Title: MSW1 Tryptophan--tRNA ligase, mitochondrial, Saccharomyces cerevisiae [P04803]

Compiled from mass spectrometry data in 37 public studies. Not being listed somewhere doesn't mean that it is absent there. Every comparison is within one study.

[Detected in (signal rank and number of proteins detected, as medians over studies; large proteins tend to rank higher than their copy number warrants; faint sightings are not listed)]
- cultured cells — rank 2100 of 3800 (30 studies, middle half 1900 to 2500)

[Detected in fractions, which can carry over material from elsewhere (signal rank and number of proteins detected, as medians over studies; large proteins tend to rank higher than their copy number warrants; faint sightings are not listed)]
- cultured cells, mitochondria — rank 720 of 2700 (4 studies, 320 to 960)
- cultured cells, 3,000 g pellet — rank 1100 of 3900 (1 study)
- cultured cells, 1,000 g pellet — rank 1200 of 3900 (1 study)

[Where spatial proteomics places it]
- mitochondrion — yeast cells

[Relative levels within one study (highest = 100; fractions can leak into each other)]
- fractions of cultured cells: 3,000 g pellet 100, 1,000 g pellet 86, 6,000 g pellet 27, 78,000 g pellet 22, down to 12,000 g pellet 12

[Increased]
- chromatin fraction of alpha-factor G1-arrested Saccharomyces cerevisiae cells; Zeocin vs untreated, in wild-type cells: 1.3-fold (n=3)
- Saccharomyces cerevisiae W303-derived yeast cells; atg13 deletion vs wild type, both under nitrogen starvation: 1.5-fold (n=3)

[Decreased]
- glucose-limited chemostat cultures of Saccharomyces cerevisiae CEN.PK113-7D; two-compartment scale-down system with glucose gradients vs single well-mixed chemostat: 1.6-fold (n=18)
- Saccharomyces cerevisiae cells grown in synthetic complete glucose medium; ups1Δ vs wild type: 3.1-fold (n=4)
- Saccharomyces cerevisiae cells; 2 h recovery vs YPE growth, wild type: 1.8-fold (n=3)